fubp3 (Far upstream element binding protein 3) in Xenopus tropicalis

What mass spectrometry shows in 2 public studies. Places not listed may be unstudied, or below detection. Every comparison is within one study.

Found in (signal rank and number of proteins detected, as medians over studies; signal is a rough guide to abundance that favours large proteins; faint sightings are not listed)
* toe tip with claw  #880 of 2100 (1 study)
* embryo  #840 of 1900 (1 study)
* toe tip  #980 of 2300 (1 study)
* back skin  #1200 of 2100 (1 study)

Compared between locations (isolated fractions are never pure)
* clawed inner toe tips vs back skin — Xenopus tropicalis — 2.5-fold higher (n=3)